**N-Lactoyl-tyrosine**

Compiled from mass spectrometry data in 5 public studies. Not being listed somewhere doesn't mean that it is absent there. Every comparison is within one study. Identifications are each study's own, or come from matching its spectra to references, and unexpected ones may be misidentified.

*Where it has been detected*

* MDA-MB-231 cells (Homo sapiens) | 1 study
* PLC cells (Homo sapiens) | 1 study
* cultured cells (Lacticaseibacillus casei) | 1 study
* kidney (Mus musculus) | 1 study
* ileal contents (Mus musculus) | 1 study